# Arabidopsis thaliana NUP155 Nuclear pore complex protein NUP155

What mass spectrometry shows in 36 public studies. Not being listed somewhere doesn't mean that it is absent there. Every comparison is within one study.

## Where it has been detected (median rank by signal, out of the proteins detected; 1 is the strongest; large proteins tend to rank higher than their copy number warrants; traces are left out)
- embryo — no. 540 of 1900 (1 study)
- cell suspension culture — no. 1400 of 4800 (1 study)
- cultured cells — no. 1200 of 3500 (3 studies, 560 to 1500)
- root — no. 1700 of 5700 (6 studies, 400 to 2500)
- rosette — no. 1700 of 4600 (2 studies, 730 to 2700)
- seed — no. 2300 of 7800 (1 study)
- whole plant — no. 2000 of 4600 (3 studies, 1800 to 6200)
- leaf — no. 2000 of 3800 (2 studies, 1900 to 2100)
- seedling — no. 2400 of 4500 (10 studies, middle half 2000 to 2800)
- dry seed — no. 2000 of 2800 (1 study)
- shoot — no. 2700 of 5200 (4 studies, 830 to 3100)
- mature pollen — no. 2500 of 3700 (1 study)

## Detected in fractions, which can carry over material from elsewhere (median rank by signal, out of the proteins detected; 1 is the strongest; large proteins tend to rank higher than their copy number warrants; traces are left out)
- leaf nuclei, nuclear extract — no. 40 of 1600 (1 study)
- inflorescence, nuclei-enriched extract — no. 130 of 3200 (1 study)
- root, plasma membrane — no. 980 of 4800 (1 study)
- seed, polysomes — no. 1800 of 6400 (1 study)

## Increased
- nitrogen starvation vs control with nitrogen, in Arabidopsis thaliana Col-0 plants: 1.8x (n=4)

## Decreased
- imbibed (48 h) vs after-ripened seeds, monosomal fraction, in seeds of Arabidopsis thaliana accession Cvi-0: 3x (n=3)

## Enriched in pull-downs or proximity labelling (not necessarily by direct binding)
- PNET1-TurboID pull-down vs wild type, in streptavidin pull-downs of biotinylated proteins from 4-day-old Arabidopsis thaliana seedlings: quantified only in PNET1-TurboID (n=2)

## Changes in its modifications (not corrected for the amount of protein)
- Y759 and/or S765 phosphorylation (F4HXV6): phosphate vs phosphate-starved, in Arabidopsis thaliana suspension cell cultures: 3.2x higher (n=4)